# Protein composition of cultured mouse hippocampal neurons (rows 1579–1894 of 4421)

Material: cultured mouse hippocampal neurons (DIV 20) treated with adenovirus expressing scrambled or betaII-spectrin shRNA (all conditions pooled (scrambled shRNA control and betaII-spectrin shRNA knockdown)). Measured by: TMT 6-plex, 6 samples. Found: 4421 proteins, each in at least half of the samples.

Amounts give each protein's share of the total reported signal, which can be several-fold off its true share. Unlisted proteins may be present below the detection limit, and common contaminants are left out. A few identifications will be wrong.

* Tmeff1 Tomoregulin-1	50 ppm
* Cspg5 Chondroitin sulfate proteoglycan 5	50 ppm
* Add3 Gamma-adducin	50 ppm
* Nudcd3 NudC domain-containing protein 3	50 ppm
* Mon2 Protein MON2 homolog	50 ppm
* Atxn2 Ataxin-2	50 ppm
* Ubxn6 UBX domain-containing protein 6	50 ppm
* Bckdha 2-oxoisovalerate dehydrogenase subunit alpha, mitochondrial	50 ppm
* Gk Glycerol kinase	50 ppm
* Pld3 5'-3' exonuclease PLD3	50 ppm
* Acyp2 Acylphosphatase-2	50 ppm
* Paics Bifunctional phosphoribosylaminoimidazole carboxylase/phosphoribosylaminoimidazole succinocarboxamide synthetase	50 ppm
* Erp44 Endoplasmic reticulum resident protein 44	49 ppm
* Clpb Mitochondrial disaggregase	49 ppm
* Camsap3 Calmodulin-regulated spectrin-associated protein 3	49 ppm
* Farp1 FERM, ARHGEF and pleckstrin domain-containing protein 1	49 ppm
* Prnp Major prion protein	49 ppm
* Pmpcb Mitochondrial-processing peptidase subunit beta	49 ppm
* Mecr Enoyl-[acyl-carrier-protein] reductase, mitochondrial	49 ppm
* Dock3 Dedicator of cytokinesis protein 3	49 ppm
* Twf1 Twinfilin-1	49 ppm
* Zwint Outer kinetochore KNL1 complex subunit ZWINT	49 ppm
* Vps4a Vacuolar protein sorting-associated protein 4A	49 ppm
* Grb2 Growth factor receptor-bound protein 2	49 ppm
* Slc4a7 Sodium bicarbonate cotransporter 3	49 ppm
* Chp1 Calcineurin B homologous protein 1	49 ppm
* Scai Protein SCAI	49 ppm
* Rapgef4 Rap guanine nucleotide exchange factor 4	48 ppm
* Ttc7b Tetratricopeptide repeat protein 7B	48 ppm
* Gsr Glutathione reductase, mitochondrial	48 ppm
* Rps12 Small ribosomal subunit protein eS12	48 ppm
* Tbrg4 FAST kinase domain-containing protein 4	48 ppm
* Rab9b Ras-related protein Rab-9B	48 ppm
* Birc6 Dual E2 ubiquitin-conjugating enzyme/E3 ubiquitin-protein ligase BIRC6	48 ppm
* Appl1 DCC-interacting protein 13-alpha	48 ppm
* H1-5 Histone H1.5	48 ppm
* Mesd LRP chaperone MESD	48 ppm
* Atat1 Alpha-tubulin N-acetyltransferase 1	48 ppm
* Timm13 Mitochondrial import inner membrane translocase subunit Tim13	48 ppm
* Tmed7 GOLD domain-containing protein	48 ppm
* Pitpnc1 Cytoplasmic phosphatidylinositol transfer protein 1	48 ppm
* Snx30 Sorting nexin-30	48 ppm
* Atp1b2 Sodium/potassium-transporting ATPase subunit beta-2	48 ppm
* Braf Serine/threonine-protein kinase B-raf	47 ppm
* Chmp5 Charged multivesicular body protein 5	47 ppm
* Elavl1 ELAV-like protein 1	47 ppm
* Nell2 Protein kinase C-binding protein NELL2	47 ppm
* Arhgef12 Rho guanine nucleotide exchange factor 12	47 ppm
* Cnpy2 Protein canopy homolog 2	47 ppm
* Sult4a1 Sulfotransferase 4A1	47 ppm
* Fdxr NADPH:adrenodoxin oxidoreductase, mitochondrial	47 ppm
* Scfd1 Sec1 family domain-containing protein 1	47 ppm
* Kifap3 Kinesin-associated protein 3	47 ppm
* Mars1 Methionine--tRNA ligase, cytoplasmic	47 ppm
* Irgq Immunity-related GTPase family Q protein	47 ppm
* Hsd17b10 3-hydroxyacyl-CoA dehydrogenase type-2	47 ppm
* Gnl1 Guanine nucleotide-binding protein-like 1	47 ppm
* Stoml2 Stomatin-like protein 2, mitochondrial	47 ppm
* Diaph1 Protein diaphanous homolog 1	47 ppm
* Hdac6 Protein deacetylase HDAC6	47 ppm
* Nceh1 Neutral cholesterol ester hydrolase 1	47 ppm
* Hmga1 High mobility group protein HMG-I/HMG-Y	47 ppm
* Psmd4 26S proteasome non-ATPase regulatory subunit 4	47 ppm
* Srm Spermidine synthase	47 ppm
* Mtx2 Metaxin-2	47 ppm
* Rims1 Regulating synaptic membrane exocytosis protein 1	46 ppm
* Cul4a Cullin-4A	46 ppm
* Eif3i Eukaryotic translation initiation factor 3 subunit I	46 ppm
* Tcerg1 Transcription elongation regulator 1	46 ppm
* Exoc8 Exocyst complex component 8	46 ppm
* Scn1a Sodium channel protein type 1 subunit alpha	46 ppm
* Atad1 Outer mitochondrial transmembrane helix translocase	46 ppm
* Aldh3a2 Aldehyde dehydrogenase family 3 member A2	46 ppm
* Vps13c Intermembrane lipid transfer protein VPS13C	46 ppm
* Mrpl50 Large ribosomal subunit protein mL50	46 ppm
* Mlec Malectin	46 ppm
* Raph1 Ras association (RalGDS/AF-6) and pleckstrin homology domains 1	46 ppm
* Slc25a51 Mitochondrial nicotinamide adenine dinucleotide transporter SLC25A51	46 ppm
* Rnmt mRNA cap guanine-N(7) methyltransferase	46 ppm
* Itm2c Integral membrane protein 2C	46 ppm
* Mmut Methylmalonyl-CoA mutase, mitochondrial	46 ppm
* Reep1 Receptor expression-enhancing protein 1	46 ppm
* Galnt2 Polypeptide N-acetylgalactosaminyltransferase 2	46 ppm
* Cpne7 Copine-7	46 ppm
* Ppp1ca Serine/threonine-protein phosphatase PP1-alpha catalytic subunit	46 ppm
* Gmfb Glia maturation factor beta	46 ppm
* Hnrnph2 Heterogeneous nuclear ribonucleoprotein H2	45 ppm
* Dhodh Dihydroorotate dehydrogenase (quinone), mitochondrial	45 ppm
* Rcn1 Reticulocalbin-1	45 ppm
* Nisch Nischarin	45 ppm
* Sdc3 Syndecan-3	45 ppm
* Dhrs1 Dehydrogenase/reductase SDR family member 1	45 ppm
* Ndufb7 NADH dehydrogenase [ubiquinone] 1 beta subcomplex subunit 7	45 ppm
* Hsd17b12 Very-long-chain 3-oxoacyl-CoA reductase	45 ppm
* Gfm1 Elongation factor G, mitochondrial	45 ppm
* Eif5b Eukaryotic translation initiation factor 5B	45 ppm
* Tra2b Transformer-2 protein homolog beta	45 ppm
* Nfix Nuclear factor 1 X-type	45 ppm
* Rap1a Ras-related protein Rap-1A	45 ppm
* Actr3b Actin-related protein 3B	45 ppm
* Chrm1 Muscarinic acetylcholine receptor M1	45 ppm
* Lars2 Probable leucine--tRNA ligase, mitochondrial	45 ppm
* Lgi1 Leucine-rich glioma-inactivated protein 1	45 ppm
* Stt3b Dolichyl-diphosphooligosaccharide--protein glycosyltransferase subunit STT3B	45 ppm
* Rps23 Small ribosomal subunit protein uS12	45 ppm
* Kpna4 Importin subunit alpha-3	44 ppm
* Bzw1 eIF5-mimic protein 2	44 ppm
* Itm2b Integral membrane protein 2B	44 ppm
* Arfgap1 ADP-ribosylation factor GTPase-activating protein 1	44 ppm
* Kif21b Kinesin-like protein KIF21B	44 ppm
* Iscu Iron-sulfur cluster assembly enzyme ISCU	44 ppm
* Nudt10 Diphosphoinositol polyphosphate phosphohydrolase 3-alpha	44 ppm
* Dhx15 ATP-dependent RNA helicase DHX15	44 ppm
* Vps4b Vacuolar protein sorting-associated protein 4B	44 ppm
* Rb1cc1 RB1-inducible coiled-coil protein 1	44 ppm
* Eif3e Eukaryotic translation initiation factor 3 subunit E	44 ppm
* Tm9sf4 Transmembrane 9 superfamily member 4	44 ppm
* Ctsa Lysosomal protective protein	44 ppm
* Ttll12 Tubulin--tyrosine ligase-like protein 12	44 ppm
* Drg1 Developmentally-regulated GTP-binding protein 1	44 ppm
* Exoc4 Exocyst complex component 4	44 ppm
* Tsnax Translin-associated protein X	44 ppm
* Mrps16 Small ribosomal subunit protein bS16m	44 ppm
* Lman1 Protein ERGIC-53	44 ppm
* Exoc2 Exocyst complex component 2	44 ppm
* Psat1 Phosphoserine aminotransferase	44 ppm
* Dcps m7GpppX diphosphatase	44 ppm
* Cnksr2 Connector enhancer of kinase suppressor of ras 2	44 ppm
* Mapk9 Mitogen-activated protein kinase 9	44 ppm
* Stmn2 Stathmin-2	43 ppm
* Dap3 Small ribosomal subunit protein mS29	43 ppm
* Mrps31 Small ribosomal subunit protein mS31	43 ppm
* Nucb2 Nucleobindin-2	43 ppm
* Nfu1 NFU1 iron-sulfur cluster scaffold homolog, mitochondrial	43 ppm
* Atrn Attractin	43 ppm
* Ap3s1 AP-3 complex subunit sigma-1	43 ppm
* Sez6l2 Seizure 6-like protein 2	43 ppm
* Tnik Traf2 and NCK-interacting protein kinase	43 ppm
* Picalm Phosphatidylinositol-binding clathrin assembly protein	43 ppm
* Asap1 Arf-GAP with SH3 domain, ANK repeat and PH domain-containing protein 1	43 ppm
* Atp2b4 Plasma membrane calcium-transporting ATPase 4	43 ppm
* Sh3gl3 Endophilin-A3	43 ppm
* Nova2 RNA-binding protein Nova-2	43 ppm
* Arrb1 Beta-arrestin-1	43 ppm
* Qars1 Glutamine--tRNA ligase	43 ppm
* Rap2a Ras-related protein Rap-2a	42 ppm
* Kif5a Kinesin heavy chain isoform 5A	42 ppm
* Rmdn3 Regulator of microtubule dynamics protein 3	42 ppm
* Rasal2 RAS protein activator-like 2	42 ppm
* Aco1 Cytoplasmic aconitate hydratase	42 ppm
* Aldh2 Aldehyde dehydrogenase, mitochondrial	42 ppm
* Nit2 Omega-amidase NIT2	42 ppm
* Armc10 Armadillo repeat-containing protein 10	42 ppm
* Acsf3 Malonate--CoA ligase ACSF3, mitochondrial	42 ppm
* Mrps22 Small ribosomal subunit protein mS22	42 ppm
* Abca3 Phospholipid-transporting ATPase ABCA3	42 ppm
* Fkbp1a Peptidyl-prolyl cis-trans isomerase FKBP1A	42 ppm
* Pick1 PRKCA-binding protein	42 ppm
* Plcxd3 PI-PLC X domain-containing protein 3	42 ppm
* Tmco1 Calcium load-activated calcium channel	42 ppm
* Rabgap1 Rab GTPase-activating protein 1	42 ppm
* Sccpdh Saccharopine dehydrogenase-like oxidoreductase	42 ppm
* Metap2 Methionine aminopeptidase 2	42 ppm
* Brsk1 Serine/threonine-protein kinase BRSK1	42 ppm
* Ctnnd1 Catenin delta-1	42 ppm
* Gak Cyclin-G-associated kinase	42 ppm
* Phpt1 14 kDa phosphohistidine phosphatase	42 ppm
* Lztfl1 Leucine zipper transcription factor-like protein 1	42 ppm
* Mrpl3 Large ribosomal subunit protein uL3m	42 ppm
* Cdc37 Hsp90 co-chaperone Cdc37	41 ppm
* Camsap1 Calmodulin-regulated spectrin-associated protein 1	41 ppm
* Apba1 Amyloid-beta A4 precursor protein-binding family A member 1	41 ppm
* Hadh Hydroxyacyl-coenzyme A dehydrogenase, mitochondrial	41 ppm
* Arfgap2 ADP-ribosylation factor GTPase-activating protein 2	41 ppm
* Ewsr1 RNA-binding protein EWS	41 ppm
* Spock2 Testican-2	41 ppm
* Oxsr1 Serine/threonine-protein kinase OSR1	41 ppm
* Homer1 Homer protein homolog 1	41 ppm
* Vps11 Vacuolar protein sorting-associated protein 11 homolog	41 ppm
* Coq6 Ubiquinone biosynthesis monooxygenase COQ6, mitochondrial	41 ppm
* Pgap1 GPI inositol-deacylase	41 ppm
* Ggt7 Glutathione hydrolase 7	41 ppm
* Slc25a20 Mitochondrial carnitine/acylcarnitine carrier protein	41 ppm
* Hectd4 HECT domain-containing protein	41 ppm
* Rab39b Ras-related protein Rab-39B	41 ppm
* Cacna1b Voltage-dependent N-type calcium channel subunit alpha-1B	40 ppm
* Dtna Dystrobrevin alpha	40 ppm
* Vps41 Vacuolar protein sorting-associated protein 41 homolog	40 ppm
* Prmt5 Protein arginine N-methyltransferase 5	40 ppm
* Sptbn4 Spectrin beta chain	40 ppm
* Ptrh2 Peptidyl-tRNA hydrolase 2, mitochondrial	40 ppm
* Aldh9a1 4-trimethylaminobutyraldehyde dehydrogenase	40 ppm
* Supv3l1 ATP-dependent RNA helicase SUPV3L1, mitochondrial	40 ppm
* Tprg1l Tumor protein p63-regulated gene 1-like protein	40 ppm
* Gpr158 Metabotropic glycine receptor	40 ppm
* Usp47 Ubiquitin carboxyl-terminal hydrolase 47	40 ppm
* Rnpep Aminopeptidase B	40 ppm
* Dusp3 Dual specificity protein phosphatase 3	40 ppm
* Hnrnpf Heterogeneous nuclear ribonucleoprotein F	40 ppm
* Stam Signal transducing adapter molecule 1	40 ppm
* Cntnap4 Contactin-associated protein-like 4	40 ppm
* Map2k6 Dual specificity mitogen-activated protein kinase kinase 6	40 ppm
* Pccb Propionyl-CoA carboxylase beta chain, mitochondrial	40 ppm
* Eif3d Eukaryotic translation initiation factor 3 subunit D	40 ppm
* Brox BRO1 domain-containing protein BROX	40 ppm
* Efhd2 EF-hand domain-containing protein D2	40 ppm
* Pcdh9 Protocadherin 9	40 ppm
* Tp53bp1 TP53-binding protein 1	40 ppm
* Dock9 Dedicator of cytokinesis protein 9	40 ppm
* Lrrc57 Leucine-rich repeat-containing protein 57	40 ppm
* Pdk3 [Pyruvate dehydrogenase (acetyl-transferring)] kinase isozyme 3, mitochondrial	40 ppm
* Vps36 Vacuolar protein-sorting-associated protein 36	40 ppm
* Prkacb cAMP-dependent protein kinase catalytic subunit beta	40 ppm
* Hdac2 Histone deacetylase 2	40 ppm
* Pabpc4 Polyadenylate-binding protein	40 ppm
* Micu3 Calcium uptake protein 3, mitochondrial	40 ppm
* Panx1 Pannexin-1	40 ppm
* Itpr1 Inositol 1,4,5-trisphosphate-gated calcium channel ITPR1	40 ppm
* Vps51 Vacuolar protein sorting-associated protein 51 homolog	40 ppm
* Atp6ap1 V-type proton ATPase subunit S1	40 ppm
* Adgrl3 Adhesion G protein-coupled receptor L3	39 ppm
* Dnajb4 DnaJ homolog subfamily B member 4	39 ppm
* Camk4 Calcium/calmodulin-dependent protein kinase type IV	39 ppm
* G3bp1 Ras GTPase-activating protein-binding protein 1	39 ppm
* Mapk8 Mitogen-activated protein kinase 8	39 ppm
* Prxl2b Prostamide/prostaglandin F synthase	39 ppm
* Upf1 Regulator of nonsense transcripts 1	39 ppm
* Sh3glb1 Endophilin-B1	39 ppm
* Hnrnpul1 Heterogeneous nuclear ribonucleoprotein U-like protein 1	39 ppm
* mt-Co3 Cytochrome c oxidase subunit 3	39 ppm
* Btf3l4 Transcription factor BTF3 homolog 4	39 ppm
* Hm13 Signal peptide peptidase	39 ppm
* Rufy2 RUN and FYVE domain-containing protein 2	39 ppm
* Ntrk3 NT-3 growth factor receptor	39 ppm
* Gabrg2 Gamma-aminobutyric acid receptor subunit gamma-2	39 ppm
* Snx12 Sorting nexin-12	39 ppm
* Fmn2 Formin-2	39 ppm
* Tial1 Nucleolysin TIAR	39 ppm
* Slmap Sarcolemmal membrane-associated protein	39 ppm
* Mrpl45 Large ribosomal subunit protein mL45	39 ppm
* Tomm22 Mitochondrial import receptor subunit TOM22 homolog	39 ppm
* Eif2s2 Eukaryotic translation initiation factor 2 subunit 2	39 ppm
* Dnah9 Dynein, axonemal, heavy chain 9	39 ppm
* Srsf4 Serine/arginine-rich splicing factor 4	38 ppm
* Emc8 ER membrane protein complex subunit 8	38 ppm
* Zbtb18 Zinc finger and BTB domain-containing protein 18	38 ppm
* Nedd4 E3 ubiquitin-protein ligase NEDD4	38 ppm
* Lnpk Endoplasmic reticulum junction formation protein lunapark	38 ppm
* Snx6 Sorting nexin-6	38 ppm
* Fahd2a Oxaloacetate tautomerase Fahd2a, mitochondrial	38 ppm
* Akr7a2 Aflatoxin B1 aldehyde reductase member 2	38 ppm
* Gprin3 G protein-regulated inducer of neurite outgrowth 3	38 ppm
* Chid1 Chitinase domain-containing protein 1	38 ppm
* Lsm12 Protein LSM12	38 ppm
* Mthfd1 C-1-tetrahydrofolate synthase, cytoplasmic	38 ppm
* Diras1 GTP-binding protein Di-Ras1	38 ppm
* Rnf14 E3 ubiquitin-protein ligase RNF14	38 ppm
* Fsd1l FSD1-like protein	38 ppm
* Kras GTPase KRas	38 ppm
* Ythdf2 YTH domain-containing family protein 2	38 ppm
* Erh Enhancer of rudimentary homolog	38 ppm
* Mast1 Microtubule-associated serine/threonine-protein kinase 1	38 ppm
* Txnl1 Thioredoxin-like protein 1	38 ppm
* Lactb Serine beta-lactamase-like protein LACTB, mitochondrial	37 ppm
* Ppm1f Protein phosphatase 1F	37 ppm
* Cops6 COP9 signalosome complex subunit 6	37 ppm
* Epha4 Ephrin type-A receptor 4	37 ppm
* Cadm4 Cell adhesion molecule 4	37 ppm
* Pex5l PEX5-related protein	37 ppm
* Prune1 Exopolyphosphatase PRUNE1	37 ppm
* Asl Argininosuccinate lyase	37 ppm
* Glul Glutamine synthetase	37 ppm
* Osbp Oxysterol-binding protein 1	37 ppm
* Plcg1 1-phosphatidylinositol 4,5-bisphosphate phosphodiesterase gamma-1	37 ppm
* Tars3 Threonine--tRNA ligase 2, cytoplasmic	37 ppm
* Npdc1 Neural proliferation differentiation and control protein 1	37 ppm
* Nedd8 Ubiquitin-like protein NEDD8	37 ppm
* Epn2 Epsin-2	36 ppm
* Eif3f Eukaryotic translation initiation factor 3 subunit F	36 ppm
* Snx27 Sorting nexin-27	36 ppm
* Csnk1g3 Casein kinase I isoform gamma-3	36 ppm
* Sestd1 SEC14 domain and spectrin repeat-containing protein 1	36 ppm
* Rab3gap1 Rab3 GTPase-activating protein catalytic subunit	36 ppm
* Mrpl53 Large ribosomal subunit protein mL53	36 ppm
* Apeh Acylamino-acid-releasing enzyme	36 ppm
* Lingo1 Leucine-rich repeat and immunoglobulin-like domain-containing nogo receptor-interacting protein 1	36 ppm
* Chmp2b Charged multivesicular body protein 2b	36 ppm
* Rap1gap Rap1 GTPase-activating protein 1	36 ppm
* U2af2 Splicing factor U2AF 65 kDa subunit	36 ppm
* Mtarc2 Mitochondrial amidoxime reducing component 2	36 ppm
* Fahd1 Oxaloacetate tautomerase FAHD1, mitochondrial	36 ppm
* Skt Sickle tail protein	36 ppm
* Sepsecs O-phosphoseryl-tRNA(Sec) selenium transferase	36 ppm
* Psd PH and SEC7 domain-containing protein 1	36 ppm
* Paip1 Polyadenylate-binding protein-interacting protein 1	36 ppm
* Tax1bp1 Tax1-binding protein 1 homolog	36 ppm
* Crk Adapter molecule crk	36 ppm
* Map1lc3a Microtubule-associated protein 1 light chain 3 alpha	36 ppm
* Dtd1 D-aminoacyl-tRNA deacylase 1	36 ppm
* Ndufaf1 Complex I intermediate-associated protein 30, mitochondrial	36 ppm
* Psmd7 26S proteasome non-ATPase regulatory subunit 7	36 ppm
* Anks1b Ankyrin repeat and sterile alpha motif domain-containing protein 1B	36 ppm
* Timm8b Mitochondrial import inner membrane translocase subunit Tim8 B	36 ppm
* Ly6h Lymphocyte antigen 6H	36 ppm
* Ranbp3 Ran-binding protein 3	36 ppm
* Ube2d3 Ubiquitin-conjugating enzyme E2 D3	36 ppm
* Exoc3 Exocyst complex component 3	36 ppm
* Camsap2 Calmodulin-regulated spectrin-associated protein 2	36 ppm
* Dcc Netrin receptor DCC	36 ppm
* Rmdn1 Regulator of microtubule dynamics protein 1	36 ppm
* Endod1 Endonuclease domain-containing 1 protein	36 ppm
* Cat Catalase	35 ppm
* Fkbp15 FK506-binding protein 15	35 ppm
* Lcmt1 Leucine carboxyl methyltransferase 1	35 ppm
* Palm3 Paralemmin-3	35 ppm
* Prkra Interferon-inducible double-stranded RNA-dependent protein kinase activator A	35 ppm